## HEM13 – Oxygen-dependent coproporphyrinogen-III oxidase, Saccharomyces cerevisiae

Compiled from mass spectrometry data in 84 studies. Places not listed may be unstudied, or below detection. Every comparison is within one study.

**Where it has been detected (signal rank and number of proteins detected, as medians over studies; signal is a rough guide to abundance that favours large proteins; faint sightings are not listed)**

meiotic cells — no. 630 of 2600 (1 study)
cultured cells — no. 920 of 3200 (77 studies, middle half 670 to 1300)
colonies — no. 940 of 2500 (1 study)

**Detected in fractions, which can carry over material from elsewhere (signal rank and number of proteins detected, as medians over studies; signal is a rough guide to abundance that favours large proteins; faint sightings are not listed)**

cultured cells, 78,000 g pellet — no. 310 of 2800 (1 study)
cultured cells, cytosol — no. 350 of 2600 (1 study)
cultured cells, 12,000 g pellet — no. 650 of 3600 (1 study)
cultured cells, soluble fraction — no. 580 of 2700 (1 study)
cultured cells, 24,000 g pellet — no. 730 of 3400 (1 study)
cultured cells, 6,000 g pellet — no. 890 of 4000 (1 study)
cultured cells, 3,000 g pellet — no. 1100 of 3900 (1 study)

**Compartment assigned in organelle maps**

cytosol — yeast cells

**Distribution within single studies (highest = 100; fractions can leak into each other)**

fractions of cultured cells: whole 100, crude membranes 26, carbonate-washed membranes 19, ER membranes, Rtn1 immunoisolation 16
fractions of cultured cells: cytosol 100, 78,000 g pellet 62, 12,000 g pellet 44, 6,000 g pellet 40, down to 1,000 g pellet 21

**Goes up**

chromatin fraction of alpha-factor G1-arrested Saccharomyces cerevisiae cells | Zeocin vs untreated, in wild-type cells | 1.5-fold (n=3)
Saccharomyces cerevisiae cells | 37 °C for 60 min vs 25 °C, wild type | 2.6-fold (n=3)
Saccharomyces cerevisiae cells | 42 °C for 60 min vs 25 °C, Hsf1-depleted Msn2/4-deleted cells | 3.6-fold (n=3)
Saccharomyces cerevisiae cells | 37 °C for 60 min vs 25 °C, Hsf1-depleted Msn2/4-deleted cells | 3.4-fold (n=3)
Saccharomyces cerevisiae anchor-away strain cells | Hsf1 depletion with Msn2/Msn4 deletion vs control strain, at 42 °C for 30 min | 1.7-fold (n=3)
clarified lysate of Saccharomyces cerevisiae BY4742 cells from log-phase culture | desiccated and rehydrated soluble fraction vs total lysate | 1.6-fold (n=3)
whole-cell homogenate of Saccharomyces cerevisiae (strain SSY122) cells grown in SCD medium | 8 mM DTT (2 h) vs untreated | 2.4-fold (n=3)
haploid Saccharomyces cerevisiae cells grown in SCD medium | prior heat shock vs no heat shock, 1 h glucose starvation | 1.8-fold (n=4)

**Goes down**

soluble fraction of Saccharomyces cerevisiae cultures | 46 °C for 30 min vs 25 °C | 3.8-fold (n=3)
Saccharomyces cerevisiae chemostat cultures at dilution rate 0.2 per hour | nitrogen limitation (C/N 30) vs carbon limitation | 1.8-fold (n=2)
Saccharomyces cerevisiae chemostat cultures at dilution rate 0.2 per hour | nitrogen limitation (C/N 50) vs carbon limitation | 2.3-fold (n=2)
Saccharomyces cerevisiae chemostat cultures at dilution rate 0.2 per hour | nitrogen limitation (C/N 115) vs carbon limitation | 2.4-fold (n=2)
glucose-limited chemostat cultures of Saccharomyces cerevisiae CEN.PK113-7D | two-compartment scale-down system with glucose gradients vs single well-mixed chemostat | 2.1-fold (n=18)

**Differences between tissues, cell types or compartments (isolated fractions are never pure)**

Saccharomyces cerevisiae cells expressing Elo3 bait grown in SCD complete medium | Elo3-isolated ER membranes vs whole cell lysate | 3.6-fold lower (n=3)
Saccharomyces cerevisiae cells expressing Rtn1 bait grown in SCD complete medium | Rtn1-isolated ER membranes vs whole cell lysate | 2.9-fold lower (n=3)